# gyrB – DNA gyrase subunit B, Mycolicibacterium smegmatis

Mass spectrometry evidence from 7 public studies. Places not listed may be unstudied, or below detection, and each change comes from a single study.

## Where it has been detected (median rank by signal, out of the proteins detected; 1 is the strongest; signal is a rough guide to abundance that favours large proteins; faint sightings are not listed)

- cultured cells	rank 420 of 3200 (6 studies, 170 to 730)

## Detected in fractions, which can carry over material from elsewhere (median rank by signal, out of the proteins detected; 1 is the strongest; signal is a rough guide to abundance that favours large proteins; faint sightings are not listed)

- cultured cells, ribosomes	rank 240 of 3100 (1 study)
- cultured cells, soluble fraction	rank 200 of 1600 (1 study)